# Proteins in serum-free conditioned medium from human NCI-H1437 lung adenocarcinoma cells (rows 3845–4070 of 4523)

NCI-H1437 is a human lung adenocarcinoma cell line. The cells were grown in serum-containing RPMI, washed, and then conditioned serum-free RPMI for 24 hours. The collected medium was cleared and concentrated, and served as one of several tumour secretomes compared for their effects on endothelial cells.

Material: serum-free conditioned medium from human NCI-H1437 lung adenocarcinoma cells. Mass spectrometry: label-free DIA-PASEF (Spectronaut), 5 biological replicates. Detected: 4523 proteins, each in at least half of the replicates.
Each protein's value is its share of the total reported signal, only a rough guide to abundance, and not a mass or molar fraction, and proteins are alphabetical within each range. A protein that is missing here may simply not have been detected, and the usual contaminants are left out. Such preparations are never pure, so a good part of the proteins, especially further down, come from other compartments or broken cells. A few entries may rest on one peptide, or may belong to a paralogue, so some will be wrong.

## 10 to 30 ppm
- CASP4 – Caspase-4; usual location: cytoplasm and cytosol
- CDK5RAP3 – CDK5 regulatory subunit-associated protein 3; usual location: endoplasmic reticulum and cytoplasm
- CDK7 – Cyclin-dependent kinase 7; usual location: nucleus and cytoplasm
- CXCL16 – C-X-C motif chemokine 16; usual location: cell membrane and secreted
- DCTN5 – Dynactin subunit 5; usual location: cytoplasm and cytoskeleton
- HPF1 – Histone PARylation factor 1; usual location: chromosome and nucleus
- IGF1R – Insulin-like growth factor 1 receptor; usual location: cell membrane
- LIG3 – DNA ligase 3; usual location: mitochondrion and nucleus
- MAP1S – Microtubule-associated protein 1S; usual location: nucleus and cytoplasm
- MASP1 – Mannan-binding lectin serine protease 1; usual location: secreted
- MEF2D – Myocyte-specific enhancer factor 2D; usual location: nucleus
- MTHFS – 5-formyltetrahydrofolate cyclo-ligase; usual location: cytoplasm
- NIFK – MKI67 FHA domain-interacting nucleolar phosphoprotein; usual location: nucleus and nucleolus
- PMF1 – Polyamine-modulated factor 1; usual location: nucleus and chromosome
- PNN – Pinin; usual location: nucleus and cell junction
- SEC24B – Protein transport protein Sec24B; usual location: cytoplasmic vesicle and copii-coated vesicle membrane
- SFSWAP – Splicing factor, suppressor of white-apricot homolog; usual location: nucleus
- SOWAHC – Ankyrin repeat domain-containing protein SOWAHC
- STAT5A/STAT5B – Signal transducer and activator of transcription 5A; usual location: cytoplasm and nucleus
- TTC27 – Tetratricopeptide repeat protein 27
- UNG – Uracil-DNA glycosylase; usual location: mitochondrion and nucleus
- XYLB – Xylulose kinase

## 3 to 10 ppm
- ADGRA3 – Adhesion G protein-coupled receptor A3; usual location: membrane
- ADNP – Activity-dependent neuroprotector homeobox protein; usual location: nucleus and chromosome
- AHCTF1 – Protein ELYS; usual location: cytoplasm and nucleus
- AIFM2 – Ferroptosis suppressor protein 1; usual location: lipid droplet and cell membrane
- AKAP1 – A-kinase anchor protein 1, mitochondrial; usual location: mitochondrion
- AKT1S1 – Proline-rich AKT1 substrate 1; usual location: cytoplasm and cytosol
- ALG13 – UDP-N-acetylglucosamine transferase subunit ALG13; usual location: endoplasmic reticulum
- ANKRD28 – Serine/threonine-protein phosphatase 6 regulatory ankyrin repeat subunit A; usual location: nucleus and nucleoplasm
- AP1S2 – AP-1 complex subunit sigma-2; usual location: Golgi and cytoplasmic vesicle membrane
- ARFGEF1 – Brefeldin A-inhibited guanine nucleotide-exchange protein 1; usual location: cytoplasm and perinuclear region
- ARHGEF12 – Rho guanine nucleotide exchange factor 12; usual location: cytoplasm and membrane
- ARID1A – AT-rich interactive domain-containing protein 1A; usual location: nucleus
- ARNT – Aryl hydrocarbon receptor nuclear translocator; usual location: nucleus
- ASCC2 – Activating signal cointegrator 1 complex subunit 2; usual location: nucleus
- ATP5MK – ATP synthase F(0) complex subunit k, mitochondrial; usual location: mitochondrion
- AURKA – Aurora kinase A; usual location: cytoplasm and cytoskeleton
- B3GLCT – Beta-1,3-glucosyltransferase; usual location: endoplasmic reticulum
- B4GALNT1 – Beta-1,4 N-acetylgalactosaminyltransferase 1; usual location: Golgi
- BAG2 – BAG family molecular chaperone regulator 2
- BCAS1 – Breast carcinoma-amplified sequence 1; usual location: cytoplasm
- BCL10 – B-cell lymphoma/leukemia 10; usual location: cytoplasm and perinuclear region
- BIRC6 – Dual E2 ubiquitin-conjugating enzyme/E3 ubiquitin-protein ligase BIRC6; usual location: Golgi and endosome
- C2orf49 – Ashwin; usual location: nucleus
- CASP6 – Caspase-6; usual location: cytoplasm and nucleus
- CC2D1B – Coiled-coil and C2 domain-containing protein 1B; usual location: nucleus
- CCDC86 – Coiled-coil domain-containing protein 86; usual location: nucleus and chromosome
- CDK12 – Cyclin-dependent kinase 12; usual location: nucleus
- CEACAM1 – Cell adhesion molecule CEACAM1; usual location: cell membrane and lateral cell membrane
- CENPF – Centromere protein F; usual location: cytoplasm and perinuclear region
- CENPS – Centromere protein S; usual location: nucleus and chromosome
- CEP43 – Centrosomal protein 43; usual location: cytoplasm and cytoskeleton
- CFAP298 – Cilia- and flagella-associated protein 298; usual location: cytoplasm and cytoskeleton
- CIP2A – Protein CIP2A; usual location: cytoplasm and chromosome
- CNOT11 – CCR4-NOT transcription complex subunit 11; usual location: cytoplasm and nucleus
- CNOT2 – CCR4-NOT transcription complex subunit 2; usual location: cytoplasm and nucleus
- CNOT9 – CCR4-NOT transcription complex subunit 9; usual location: nucleus and cytoplasm
- COG6 – Conserved oligomeric Golgi complex subunit 6; usual location: Golgi
- COQ9 – Ubiquinone biosynthesis protein COQ9, mitochondrial; usual location: mitochondrion
- CSNK1G1 – Casein kinase I isoform gamma-1; usual location: cytoplasm
- CTTNBP2NL – CTTNBP2 N-terminal-like protein; usual location: cell projection and lamellipodium
- DAP3 – Small ribosomal subunit protein mS29; usual location: mitochondrion
- DGCR2 – Integral membrane protein DGCR2/IDD; usual location: membrane
- DIAPH2 – Protein diaphanous homolog 2; usual location: cytoplasm and cytosol
- DIDO1 – Death-inducer obliterator 1; usual location: cytoplasm and nucleus
- DKK3 – Dickkopf-related protein 3; usual location: secreted
- DNAJB6 – DnaJ homolog subfamily B member 6; usual location: cytoplasm and perinuclear region
- DPH2 – 2-(3-amino-3-carboxypropyl)histidine synthase subunit 2
- DPP4 – Dipeptidyl peptidase 4; usual location: secreted and cell membrane
- DUS2 – tRNA-dihydrouridine(20) synthase [NAD(P)+]-like; usual location: cytoplasm and endoplasmic reticulum
- DUSP12 – Dual specificity protein phosphatase 12; usual location: nucleus and cytoplasm
- ECE1 – Endothelin-converting enzyme 1; usual location: cell membrane
- EED – Polycomb protein EED; usual location: nucleus and chromosome
- EHMT1 – Histone-lysine N-methyltransferase EHMT1; usual location: nucleus and chromosome
- EHMT2 – Histone-lysine N-methyltransferase EHMT2; usual location: nucleus and chromosome
- ELOA – Elongin-A; usual location: nucleus
- EML1 – Echinoderm microtubule-associated protein-like 1; usual location: cytoplasm and perinuclear region
- EML3 – Echinoderm microtubule-associated protein-like 3; usual location: cytoplasm and cytoskeleton
- EPHA2 – Ephrin type-A receptor 2; usual location: cell membrane and cell projection
- EPN2 – Epsin-2; usual location: cytoplasm and cytoplasmic vesicle
- ETHE1 – Persulfide dioxygenase ETHE1, mitochondrial; usual location: cytoplasm and nucleus
- EVPL – Envoplakin; usual location: cell junction and desmosome
- EXOC4 – Exocyst complex component 4; usual location: midbody and midbody ring
- EYA3 – Protein phosphatase EYA3; usual location: cytoplasm and nucleus
- FAM98B – Protein FAM98B; usual location: nucleus and cytoplasm
- FCHO2 – F-BAR domain only protein 2; usual location: membrane and clathrin-coated pit
- FDFT1 – Squalene synthase; usual location: endoplasmic reticulum
- FLT4 – Vascular endothelial growth factor receptor 3; usual location: cell membrane and cytoplasm
- FNBP1L – Formin-binding protein 1-like; usual location: cytoplasm and cytoskeleton
- FNBP4 – Formin-binding protein 4
- GALNT16 – Polypeptide N-acetylgalactosaminyltransferase 16; usual location: Golgi
- GFER – FAD-linked sulfhydryl oxidase ALR; usual location: mitochondrion and cytoplasm
- GGA3 – ADP-ribosylation factor-binding protein GGA3; usual location: Golgi and endosome membrane
- GLIPR2 – Golgi-associated plant pathogenesis-related protein 1; usual location: Golgi
- GMCL1 – Germ cell-less protein-like 1; usual location: nucleus
- GPX4 – Phospholipid hydroperoxide glutathione peroxidase GPX4; usual location: mitochondrion and cytoplasm
- GTF2E1 – General transcription factor IIE subunit 1; usual location: nucleus
- GTF2F1 – General transcription factor IIF subunit 1; usual location: nucleus
- GTF3C3 – General transcription factor 3C polypeptide 3; usual location: nucleus
- HEATR3 – HEAT repeat-containing protein 3
- HECTD1 – E3 ubiquitin-protein ligase HECTD1
- HID1 – Protein HID1; usual location: cytoplasm and Golgi
- HM13 – Signal peptide peptidase; usual location: endoplasmic reticulum and membrane
- HOMER1 – Homer protein homolog 1; usual location: cytoplasm and postsynaptic density
- HOMER3 – Homer protein homolog 3; usual location: cytoplasm and postsynaptic density
- HSD17B8 – (3R)-3-hydroxyacyl-CoA dehydrogenase; usual location: mitochondrion
- IDH3G – Isocitrate dehydrogenase [NAD] subunit gamma, mitochondrial; usual location: mitochondrion
- IL6R – Interleukin-6 receptor subunit alpha; usual location: cell membrane and secreted
- IPO8 – Importin-8; usual location: cytoplasm and nucleus
- IRF3 – Interferon regulatory factor 3; usual location: cytoplasm and nucleus
- ISG15 – Ubiquitin-like protein ISG15; usual location: cytoplasm and secreted
- ITPK1 – Inositol-tetrakisphosphate 1-kinase
- KCTD5 – BTB/POZ domain-containing protein KCTD5; usual location: cytoplasm and cytosol
- KDM2A – Lysine-specific demethylase 2A; usual location: nucleus and nucleoplasm
- KIN – DNA/RNA-binding protein KIN17; usual location: nucleus and cytoplasm
- KNTC1 – Kinetochore-associated protein 1; usual location: cytoplasm and nucleus
- LCAT – Phosphatidylcholine-sterol acyltransferase; usual location: secreted
- LIMD1 – LIM domain-containing protein 1; usual location: cytoplasm and nucleus
- LLGL1 – Lethal(2) giant larvae protein homolog 1; usual location: early endosome membrane and Golgi
- LTN1 – E3 ubiquitin-protein ligase listerin; usual location: cytoplasm and cytosol
- MAP1LC3B2/MAP1LC3B – Microtubule-associated protein 1 light chain 3 beta 2; usual location: cytoplasmic vesicle and autophagosome membrane
- MAP7D1 – MAP7 domain-containing protein 1; usual location: cytoplasm and cytoskeleton
- MAPKAPK3 – MAP kinase-activated protein kinase 3; usual location: nucleus and cytoplasm
- MDN1 – Midasin; usual location: nucleus and nucleolus
- MFF – Mitochondrial fission factor; usual location: mitochondrion and peroxisome
- MICALL1 – MICAL-like protein 1; usual location: recycling endosome membrane and late endosome membrane
- MMP9 – Matrix metalloproteinase-9; usual location: secreted and extracellular space
- MMS19 – MMS19 nucleotide excision repair protein homolog; usual location: nucleus and cytoplasm
- MRC2 – C-type mannose receptor 2; usual location: membrane
- MRPL39 – Large ribosomal subunit protein mL39; usual location: mitochondrion
- MRPS18B – Small ribosomal subunit protein mS40; usual location: mitochondrion
- MRTFB – Myocardin-related transcription factor B; usual location: nucleus
- MTOR – Serine/threonine-protein kinase mTOR; usual location: lysosome and endoplasmic reticulum
- MYBBP1A – Myb-binding protein 1A; usual location: cytoplasm and nucleus
- N4BP1 – NEDD4-binding protein 1; usual location: cytoplasm and cytosol
- NACC1 – Nucleus accumbens-associated protein 1; usual location: nucleus and cytoplasm
- NCOA7 – Nuclear receptor coactivator 7; usual location: nucleus
- NDFIP1 – NEDD4 family-interacting protein 1; usual location: endosome membrane and Golgi
- NFU1 – NFU1 iron-sulfur cluster scaffold homolog, mitochondrial; usual location: mitochondrion and cytoplasm
- NID2 – Nidogen-2; usual location: secreted and extracellular space
- NOL10 – Nucleolar protein 10; usual location: nucleus and nucleolus
- NUB1 – NEDD8 ultimate buster 1; usual location: nucleus
- NUDT19 – Acyl-coenzyme A diphosphatase NUDT19; usual location: peroxisome
- NUF2 – Kinetochore protein Nuf2; usual location: nucleus and chromosome
- NUP35 – Nucleoporin NUP35; usual location: nucleus and nuclear pore complex
- NUP88 – Nuclear pore complex protein Nup88; usual location: nucleus and nuclear pore complex
- NXN – Nucleoredoxin; usual location: cytoplasm and cytosol
- OSBP2 – Oxysterol-binding protein 2; usual location: membrane and cytoplasmic vesicle
- P3H4 – Endoplasmic reticulum protein SC65; usual location: endoplasmic reticulum
- PAG1 – Phosphoprotein associated with glycosphingolipid-enriched microdomains 1; usual location: cell membrane
- PARG – Poly(ADP-ribose) glycohydrolase; usual location: nucleus and cytoplasm
- PES1 – Pescadillo homolog; usual location: nucleus and nucleolus
- PIP4K2C – Phosphatidylinositol 5-phosphate 4-kinase type-2 gamma; usual location: endoplasmic reticulum and cytoplasm
- PKIB – cAMP-dependent protein kinase inhibitor beta
- PLXDC2 – Plexin domain-containing protein 2; usual location: membrane
- POU2F1 – POU domain, class 2, transcription factor 1; usual location: nucleus
- PPIL2 – RING-type E3 ubiquitin-protein ligase PPIL2; usual location: nucleus
- PPM1L – Protein phosphatase 1L; usual location: membrane
- PPP1R12C – Protein phosphatase 1 regulatory subunit 12C; usual location: cytoplasm and cytoskeleton
- PPP1R21 – Protein phosphatase 1 regulatory subunit 21; usual location: early endosome
- PPP4R1 – Serine/threonine-protein phosphatase 4 regulatory subunit 1
- PRIM1 – DNA primase small subunit
- PTPN2 – Tyrosine-protein phosphatase non-receptor type 2; usual location: endoplasmic reticulum and nucleus
- RAB11FIP5 – Rab11 family-interacting protein 5; usual location: cytoplasm and recycling endosome membrane
- RABEP2 – Rab GTPase-binding effector protein 2; usual location: cytoplasm and early endosome
- RABGAP1 – Rab GTPase-activating protein 1; usual location: cytoplasm and cytosol
- RANGRF – Ran guanine nucleotide release factor; usual location: nucleus and cytoplasm
- RBM15 – RNA-binding protein 15; usual location: nucleus and nucleoplasm
- RBM7 – RNA-binding protein 7; usual location: nucleus and nucleoplasm
- RCN3 – Reticulocalbin-3; usual location: endoplasmic reticulum
- RMC1 – Regulator of MON1-CCZ1 complex; usual location: lysosome and late endosome membrane
- RNASEH2A – Ribonuclease H2 subunit A; usual location: nucleus
- RNF2 – E3 ubiquitin-protein ligase RING2; usual location: nucleus and cytoplasm
- RPAP1 – RNA polymerase II-associated protein 1; usual location: nucleus
- RPS6KA1 – Ribosomal protein S6 kinase alpha-1; usual location: nucleus and cytoplasm
- RSRC1 – Serine/Arginine-related protein 53; usual location: nucleus and cytoplasm
- RTF2 – Replication termination factor 2; usual location: chromosome
- RWDD1 – RWD domain-containing protein 1
- SAP18 – Histone deacetylase complex subunit SAP18; usual location: nucleus and cytoplasm
- SCAF11 – Protein SCAF11; usual location: nucleus
- SCAMP2 – Secretory carrier-associated membrane protein 2; usual location: Golgi and recycling endosome membrane
- SDE2 – Splicing regulator SDE2; usual location: nucleus and cytoplasm
- SEC61B – Protein transport protein Sec61 subunit beta; usual location: endoplasmic reticulum
- SEMA6B – Semaphorin-6B; usual location: cell membrane
- SH2D4A – SH2 domain-containing protein 4A; usual location: cytoplasm
- SHPK – Sedoheptulokinase; usual location: cytoplasm
- SIPA1 – Signal-induced proliferation-associated protein 1; usual location: nucleus and cytoplasm
- SMCHD1 – Structural maintenance of chromosomes flexible hinge domain-containing protein 1; usual location: chromosome
- SMN1 – Survival motor neuron protein; usual location: nucleus and gem
- SNED1 – Sushi, nidogen and EGF-like domain-containing protein 1; usual location: secreted and extracellular space
- SNF8 – Vacuolar-sorting protein SNF8; usual location: cytoplasm and endosome membrane
- SNUPN – Snurportin-1; usual location: nucleus and cytoplasm
- SP100 – Nuclear autoantigen Sp-100; usual location: nucleus and pml body
- SPATS2 – Spermatogenesis-associated serine-rich protein 2; usual location: cytoplasm
- SRGAP1 – SLIT-ROBO Rho GTPase-activating protein 1
- SRGAP2 – SLIT-ROBO Rho GTPase-activating protein 2; usual location: cell membrane and cell projection
- SRRM1 – Serine/arginine repetitive matrix protein 1; usual location: nucleus
- SSRP1 – FACT complex subunit SSRP1; usual location: nucleus and nucleolus
- STAG1 – Cohesin subunit SA-1; usual location: nucleus and chromosome
- STAMBPL1 – AMSH-like protease
- STEEP1 – STING ER exit protein; usual location: cytoplasm and endoplasmic reticulum
- STK10 – Serine/threonine-protein kinase 10; usual location: cell membrane
- SYNE2 – Nesprin-2; usual location: nucleus and sarcoplasmic reticulum membrane
- TAF10 – Transcription initiation factor TFIID subunit 10; usual location: nucleus
- TARS2 – Threonine--tRNA ligase, mitochondrial; usual location: mitochondrion
- TBK1 – Serine/threonine-protein kinase TBK1; usual location: cytoplasm
- TIMM44 – Mitochondrial import inner membrane translocase subunit TIM44; usual location: mitochondrion
- TMEM165 – Putative divalent cation/proton antiporter TMEM165; usual location: Golgi
- TNXA – Putative tenascin-XA
- TOE1 – Target of EGR1 protein 1; usual location: nucleus and nucleolus
- TTC39C – Tetratricopeptide repeat protein 39C
- TTLL5 – Tubulin polyglutamylase TTLL5; usual location: cell projection and cilium
- TUBGCP2 – Gamma-tubulin complex component 2; usual location: cytoplasm and cytoskeleton
- UBE2C – Ubiquitin-conjugating enzyme E2 C
- UBL7 – Ubiquitin-like protein 7
- URI1 – Unconventional prefoldin RPB5 interactor 1; usual location: nucleus and cytoplasm
- VANGL1 – Vang-like protein 1; usual location: cell membrane
- VPS37A – Vacuolar protein sorting-associated protein 37A; usual location: late endosome membrane and nucleus
- VPS37B – Vacuolar protein sorting-associated protein 37B; usual location: late endosome membrane
- WAPL – Wings apart-like protein homolog; usual location: nucleus and chromosome
- WASHC2A – WASH complex subunit 2A; usual location: early endosome membrane and cell membrane
- WDR3 – WD repeat-containing protein 3; usual location: nucleus and nucleolus
- YTHDF1 – YTH domain-containing family protein 1; usual location: cytoplasm and p-body
- ZC3H18 – Zinc finger CCCH domain-containing protein 18; usual location: nucleus
- ZWILCH – Protein zwilch homolog; usual location: chromosome and centromere